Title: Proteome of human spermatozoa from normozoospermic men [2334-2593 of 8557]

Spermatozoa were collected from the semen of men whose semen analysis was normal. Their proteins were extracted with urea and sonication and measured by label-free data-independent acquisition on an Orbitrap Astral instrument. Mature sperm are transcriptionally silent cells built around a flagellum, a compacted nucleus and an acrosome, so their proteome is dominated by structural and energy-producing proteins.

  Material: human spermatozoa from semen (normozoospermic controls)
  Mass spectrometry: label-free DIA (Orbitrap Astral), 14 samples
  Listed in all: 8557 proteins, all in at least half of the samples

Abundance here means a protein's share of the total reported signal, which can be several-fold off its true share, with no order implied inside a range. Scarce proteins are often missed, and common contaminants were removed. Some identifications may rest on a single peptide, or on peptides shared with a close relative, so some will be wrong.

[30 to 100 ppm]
gene	protein_id	protein_name
ABCG4	Q9H172	ATP-binding cassette sub-family G member 4
ABHD11	Q8NFV4	sn-1-specific diacylglycerol lipase ABHD11
ACACB	O00763	Acetyl-CoA carboxylase 2
ACP6	Q9NPH0	Lysophosphatidic acid phosphatase type 6
ACSS2	Q9NR19	Acetyl-coenzyme A synthetase, cytoplasmic
ADSL	P30566	Adenylosuccinate lyase
AIMP1	Q12904	Aminoacyl tRNA synthase complex-interacting multifunctional protein 1
AKAP14	Q86UN6	A-kinase anchor protein 14
ALG2	Q9H553	Alpha-1,3/1,6-mannosyltransferase ALG2
ALOX5AP	P20292	Arachidonate 5-lipoxygenase-activating protein
AMN1	Q8IY45	Protein AMN1 homolog
ANKRD45	Q5TZF3	Ankyrin repeat domain-containing protein 45
AP1G2	O75843	AP-1 complex subunit gamma-like 2
AP1M2	Q9Y6Q5	AP-1 complex subunit mu-2
AP1S2	P56377	AP-1 complex subunit sigma-2
AP3B1	O00203	AP-3 complex subunit beta-1
AP4M1	O00189	AP-4 complex subunit mu-1
AP4S1	Q9Y587	AP-4 complex subunit sigma-1
AP5Z1	O43299	AP-5 complex subunit zeta-1
APOL4	Q9BPW4	Apolipoprotein L4
ARFGEF3	Q5TH69	Brefeldin A-inhibited guanine nucleotide-exchange protein 3
ARHGAP1	Q07960	Rho GTPase-activating protein 1
ARHGAP29	Q52LW3	Rho GTPase-activating protein 29
ARIH1	Q9Y4X5	E3 ubiquitin-protein ligase ARIH1
ATG5	Q9H1Y0	Autophagy protein 5
ATP13A1	Q9HD20	Endoplasmic reticulum transmembrane helix translocase
ATP6V1C1	P21283	V-type proton ATPase subunit C 1
ATP6V1G1	O75348	V-type proton ATPase subunit G 1
ATP8A2	Q9NTI2	Phospholipid-transporting ATPase IB
ATP8B3	O60423	Phospholipid-transporting ATPase IK
ATXN3	P54252	Ataxin-3
AUH	Q13825	Methylglutaconyl-CoA hydratase, mitochondrial
BBS1	Q8NFJ9	BBSome complex member BBS1
BET1L	Q9NYM9	BET1-like protein
BIRC6	Q9NR09	Dual E2 ubiquitin-conjugating enzyme/E3 ubiquitin-protein ligase BIRC6
BTBD16	Q32M84	BTB/POZ domain-containing protein 16
BTN2A1	Q7KYR7	Butyrophilin subfamily 2 member A1
C2orf81	A6NN90	Uncharacterized protein C2orf81
CABS1	Q96KC9	Calcium-binding and spermatid-specific protein 1
CATSPER1	Q8NEC5	Cation channel sperm-associated protein 1
CCDC116	Q8IYX3	Coiled-coil domain-containing protein 116
CEP70	Q8NHQ1	Centrosomal protein of 70 kDa
CETN2	P41208	Centrin-2
CFAP107	Q8N1D5	Cilia- and flagella-associated protein 107
CFAP53	Q96M91	Cilia- and flagella-associated protein 53
CFAP97D1	B2RV13	Sperm axonemal maintenance protein CFAP97D1
CFAP99	D6REC4	Cilia- and flagella-associated protein 99
CHMP1B	Q7LBR1	Charged multivesicular body protein 1b
CHMP2B	Q9UQN3	Charged multivesicular body protein 2b
CIAO1	O76071	Probable cytosolic iron-sulfur protein assembly protein CIAO1
CIAO2B	Q9Y3D0	Cytosolic iron-sulfur assembly component 2B
CLEC16A	Q2KHT3	Protein CLEC16A
CNEP1R1	Q8N9A8	Nuclear envelope phosphatase-regulatory subunit 1
CNPY2	Q9Y2B0	Protein canopy homolog 2
COG3	Q96JB2	Conserved oligomeric Golgi complex subunit 3
COPS2	P61201	COP9 signalosome complex subunit 2
COPS7A	Q9UBW8	COP9 signalosome complex subunit 7a
CORO1A	P31146	Coronin-1A
COX8A	P10176	Cytochrome c oxidase subunit 8A, mitochondrial
CPO	Q8IVL8	Carboxypeptidase O
CRELD1	Q96HD1	Protein disulfide isomerase CRELD1
CSK	P41240	Tyrosine-protein kinase CSK
CTH	P32929	Cystathionine gamma-lyase
CTNNB1	P35222	Catenin beta-1
CTPS2	Q9NRF8	CTP synthase 2
CTSG	P08311	Cathepsin G
CUL5	Q93034	Cullin-5
CYBB	P04839	NADPH oxidase 2
CYP20A1	Q6UW02	Cytochrome P450 20A1
CYP4F8	P98187	Cytochrome P450 4F8
CYSTM1	Q9H1C7	Cysteine-rich and transmembrane domain-containing protein 1
DCTN5	Q9BTE1	Dynactin subunit 5
DEF6	Q9H4E7	Differentially expressed in FDCP 6 homolog
DIS3	Q9Y2L1	Exosome complex exonuclease RRP44
DNAAF5	Q86Y56	Dynein axonemal assembly factor 5
DYNC1I2	Q13409	Cytoplasmic dynein 1 intermediate chain 2
EFCAB9	A8MZ26	EF-hand calcium-binding domain-containing protein 9
EFEMP1	Q12805	EGF-containing fibulin-like extracellular matrix protein 1
EIF3G	O75821	Eukaryotic translation initiation factor 3 subunit G
EIF4G3	O43432	Eukaryotic translation initiation factor 4 gamma 3
ELP2	Q6IA86	Elongator complex protein 2
EPPK1	P58107	Epiplakin
ERAP1	Q9NZ08	Endoplasmic reticulum aminopeptidase 1
ERMP1	Q7Z2K6	Endoplasmic reticulum metallopeptidase 1
ERRFI1	Q9UJM3	ERBB receptor feedback inhibitor 1
EXOC2	Q96KP1	Exocyst complex component 2
EXOC8	Q8IYI6	Exocyst complex component 8
FAHD1	Q6P587	Oxaloacetate tautomerase FAHD1, mitochondrial
FAM120A	Q9NZB2	Constitutive coactivator of PPAR-gamma-like protein 1
FAM209B	Q5JX69	Protein FAM209B
FAM210A	Q96ND0	Protein FAM210A
FAM3B	P58499	Protein FAM3B
FAM78A	Q5JUQ0	Protein FAM78A
FBP1	P09467	Fructose-1,6-bisphosphatase 1
FHL5	Q5TD97	Four and a half LIM domains protein 5
FKBP8	Q14318	Peptidyl-prolyl cis-trans isomerase FKBP8
FPGT	O14772	Fucose-1-phosphate guanylyltransferase
GALM	Q96C23	Galactose mutarotase
GALT	P07902	Galactose-1-phosphate uridylyltransferase
GET1	O00258	Guided entry of tail-anchored proteins factor 1
GLB1	P16278	Beta-galactosidase
GLG1	Q92896	Golgi apparatus protein 1
GLMN	Q92990	Glomulin
GLT8D1	Q68CQ7	Glycosyltransferase 8 domain-containing protein 1
GMPR2	Q9P2T1	GMP reductase 2
GNA11	P29992	Guanine nucleotide-binding protein subunit alpha-11
GNB1	P62873	Guanine nucleotide-binding protein G(I)/G(S)/G(T) subunit beta-1
GORASP2	Q9H8Y8	Golgi reassembly-stacking protein 2
GPC2	Q8N158	Glypican-2
GSS	P48637	Glutathione synthetase
GSTM1	P09488	Glutathione S-transferase Mu 1
GTF3C4	Q9UKN8	General transcription factor 3C polypeptide 4
H1-2	P16403	Histone H1.2
HARS1	P12081	Histidine--tRNA ligase, cytoplasmic
HBB	P68871	Hemoglobin subunit beta
HGH1	Q9BTY7	Protein HGH1 homolog
HLA-A	P04439	HLA class I histocompatibility antigen, A alpha chain
HNRNPA3	P51991	Heterogeneous nuclear ribonucleoprotein A3
HTRA2	O43464	Serine protease HTRA2, mitochondrial
IFT74	Q96LB3	Intraflagellar transport protein 74 homolog
IGBP1	P78318	Immunoglobulin-binding protein 1
ILK	Q13418	Scaffold protein ILK
IMPDH1	P20839	Inosine-5'-monophosphate dehydrogenase 1
ISOC1	Q96CN7	Isochorismatase domain-containing protein 1
ITGB1	P05556	Integrin beta-1
IVNS1ABP	Q9Y6Y0	Influenza virus NS1A-binding protein
JAGN1	Q8N5M9	Protein jagunal homolog 1
KIF13B	Q9NQT8	Kinesin-like protein KIF13B
KPNA1	P52294	Importin subunit alpha-5
L2HGDH	Q9H9P8	L-2-hydroxyglutarate dehydrogenase, mitochondrial
LETM2	Q2VYF4	LETM1 domain-containing protein LETM2, mitochondrial
LGALS3	P17931	Galectin-3
LGALSL	Q3ZCW2	Galectin-related protein
LIMA1	Q9UHB6	LIM domain and actin-binding protein 1
LNPK	Q9C0E8	Endoplasmic reticulum junction formation protein lunapark
LRRC18	Q8N456	Leucine-rich repeat-containing protein 18
LRRD1	A4D1F6	Leucine-rich repeat and death domain-containing protein 1
LSM3	P62310	U6 snRNA-associated Sm-like protein LSm3
LY6K	Q17RY6	Lymphocyte antigen 6K
LYRM4	Q9HD34	LYR motif-containing protein 4
M6PR	P20645	Cation-dependent mannose-6-phosphate receptor
MCCC1	Q96RQ3	Methylcrotonoyl-CoA carboxylase subunit alpha, mitochondrial
MCCC2	Q9HCC0	Methylcrotonoyl-CoA carboxylase beta chain, mitochondrial
MDK	P21741	Midkine
MGAM	O43451	Maltase-glucoamylase
MICAL1	Q8TDZ2	[F-actin]-monooxygenase MICAL1
MPV17	P39210	Mitochondrial inner membrane protein Mpv17
MT-ND1	P03886	NADH-ubiquinone oxidoreductase chain 1
NAXD	Q8IW45	ATP-dependent (S)-NAD(P)H-hydrate dehydratase
NBAS	A2RRP1	NBAS subunit of NRZ tethering complex
NCF2	P19878	Neutrophil cytosol factor 2
NCKAP1	Q9Y2A7	Nck-associated protein 1
NDUFA2	O43678	NADH dehydrogenase [ubiquinone] 1 alpha subcomplex subunit 2
NDUFA3	O95167	NADH dehydrogenase [ubiquinone] 1 alpha subcomplex subunit 3
NDUFAF6	Q330K2	NADH dehydrogenase (ubiquinone) complex I, assembly factor 6
NDUFS5	O43920	NADH dehydrogenase [ubiquinone] iron-sulfur protein 5
NDUFV2	P19404	NADH dehydrogenase [ubiquinone] flavoprotein 2, mitochondrial
NEK9	Q8TD19	Serine/threonine-protein kinase Nek9
NIF3L1	Q9GZT8	NIF3-like protein 1
NPR3	P17342	Atrial natriuretic peptide receptor 3
NUDCD1	Q96RS6	NudC domain-containing protein 1
NUDT3	O95989	Diphosphoinositol polyphosphate phosphohydrolase 1
OCRL	Q01968	Inositol polyphosphate 5-phosphatase OCRL
OGFOD2	Q6N063	2-oxoglutarate and iron-dependent oxygenase domain-containing protein 2
OGFR	Q9NZT2	Opioid growth factor receptor
OVCA2	Q8WZ82	Esterase OVCA2
OVCH2	Q7RTZ1	Ovochymase-2
PARL	Q9H300	Presenilin-associated rhomboid-like protein, mitochondrial
PAXBP1	Q9Y5B6	PAX3- and PAX7-binding protein 1
PCK2	Q16822	Phosphoenolpyruvate carboxykinase [GTP], mitochondrial
PDE6D	O43924	Retinal rod rhodopsin-sensitive cGMP 3',5'-cyclic phosphodiesterase subunit delta
PDK1	Q15118	[Pyruvate dehydrogenase (acetyl-transferring)] kinase isozyme 1, mitochondrial
PDK4	Q16654	[Pyruvate dehydrogenase (acetyl-transferring)] kinase isozyme 4, mitochondrial
PDZD8	Q8NEN9	PDZ domain-containing protein 8
PGGT1B	P53609	Geranylgeranyl transferase type-1 subunit beta
PHKA2	P46019	Phosphorylase b kinase regulatory subunit alpha, liver isoform
PI15	O43692	Peptidase inhibitor 15
PIK3C2A	O00443	Phosphatidylinositol 4-phosphate 3-kinase C2 domain-containing subunit alpha
PIK3CB	P42338	Phosphatidylinositol 4,5-bisphosphate 3-kinase catalytic subunit beta isoform
PLA2G4A	P47712	Cytosolic phospholipase A2
PPIL3	Q9H2H8	Peptidyl-prolyl cis-trans isomerase-like 3
PPM1B	O75688	Protein phosphatase 1B
PRL	P01236	Prolactin
PRMT1	Q99873	Protein arginine N-methyltransferase 1
PSMG2	Q969U7	Proteasome assembly chaperone 2
PURA	Q00577	Transcriptional activator protein Pur-alpha
RAB3GAP2	Q9H2M9	Rab3 GTPase-activating protein non-catalytic subunit
RANBP17	Q9H2T7	Ran-binding protein 17
RANGAP1	P46060	Ran GTPase-activating protein 1
RCAN3	Q9UKA8	Calcipressin-3
RELA	Q04206	Transcription factor p65
RHPN2	Q8IUC4	Rhophilin-2
RNF126	Q9BV68	E3 ubiquitin-protein ligase RNF126
ROMO1	P60602	Reactive oxygen species modulator 1
RPL24	P83731	Large ribosomal subunit protein eL24
RPL31	P62899	Large ribosomal subunit protein eL31
RPL36A	P83881	Large ribosomal subunit protein eL42
RPL36AL	Q969Q0	Ribosomal protein eL42-like
RRBP1	Q9P2E9	Ribosome-binding protein 1
RSPH10B2	B2RC85	Radial spoke head 10 homolog B2
RTCB	Q9Y3I0	RNA-splicing ligase RtcB homolog
RUSF1	Q96GQ5	RUS family member 1
S100A10	P60903	Protein S100-A10
SCFD2	Q8WU76	Sec1 family domain-containing protein 2
SCP2	P22307	Sterol carrier protein 2
SCRN2	Q96FV2	Secernin-2
SEC23B	Q15437	Protein transport protein Sec23B
SEC24D	O94855	Protein transport protein Sec24D
SEC31A	O94979	Protein transport protein Sec31A
SEPTIN9	Q9UHD8	Septin-9
SERPINA1	P01009	Alpha-1-antitrypsin
SESN3	P58005	Sestrin-3
SGPL1	O95470	Sphingosine-1-phosphate lyase 1
SLC15A2	Q16348	Solute carrier family 15 member 2
SLC25A22	Q9H936	Mitochondrial glutamate carrier 1
SLC25A32	Q9H2D1	Solute carrier family 25 member 32
SLC25A37	Q9NYZ2	Mitoferrin-1
SLC25A40	Q8TBP6	Mitochondrial glutathione transporter SLC25A40
SLTM	Q9NWH9	SAFB-like transcription modulator
SNX1	Q13596	Sorting nexin-1
SNX6	Q9UNH7	Sorting nexin-6
SPARC	P09486	SPARC
SPATA24	Q86W54	Spermatogenesis-associated protein 24
SPMAP2L	P0DJG4	Sperm microtubule associated protein 2-like
SPMIP10	Q6ZNM6	Sperm-associated microtubule inner protein 10
SPPL2C	Q8IUH8	Signal peptide peptidase-like 2C
SRM	P19623	Spermidine synthase
SRPK1	Q96SB4	SRSF protein kinase 1
SSH3	Q8TE77	Protein phosphatase Slingshot homolog 3
STEAP4	Q687X5	Metalloreductase STEAP4
STK24	Q9Y6E0	Serine/threonine-protein kinase 24
STRADA	Q7RTN6	STE20-related kinase adapter protein alpha
SUPV3L1	Q8IYB8	ATP-dependent RNA helicase SUPV3L1, mitochondrial
SYT7	O43581	Synaptotagmin-7
TEX55	Q96M34	Testis-specific expressed protein 55
THUMPD3	Q9BV44	tRNA (guanine(6)-N(2))-methyltransferase THUMP3
TLE4	Q04727	Transducin-like enhancer protein 4
TMED1	Q13445	Transmembrane emp24 domain-containing protein 1
TMEM65	Q6PI78	Transmembrane protein 65
TMEM70	Q9BUB7	Transmembrane protein 70, mitochondrial
TOLLIP	Q9H0E2	Toll-interacting protein
TPM4	P67936	Tropomyosin alpha-4 chain
TRIM5	Q9C035	Tripartite motif-containing protein 5
TTC19	Q6DKK2	Tetratricopeptide repeat protein 19, mitochondrial
TTC22	Q5TAA0	Tetratricopeptide repeat protein 22
TYMP	P19971	Thymidine phosphorylase
UBA5	Q9GZZ9	Ubiquitin-like modifier-activating enzyme 5
UBAC1	Q9BSL1	Ubiquitin-associated domain-containing protein 1
UBE2Z	Q9H832	Ubiquitin-conjugating enzyme E2 Z
UBR1	Q8IWV7	E3 ubiquitin-protein ligase UBR1
USP47	Q96K76	Ubiquitin carboxyl-terminal hydrolase 47
VPS13C	Q709C8	Intermembrane lipid transfer protein VPS13C
VPS16	Q9H269	Vacuolar protein sorting-associated protein 16 homolog
VPS18	Q9P253	Vacuolar protein sorting-associated protein 18 homolog
WASHC4	Q2M389	WASH complex subunit 4
WDR26	Q9H7D7	WD repeat-containing protein 26
XRCC5	P13010	X-ray repair cross-complementing protein 5
YKT6	O15498	Synaptobrevin homolog YKT6
ZMYND10	O75800	Zinc finger MYND domain-containing protein 10
ZW10	O43264	Centromere/kinetochore protein zw10 homolog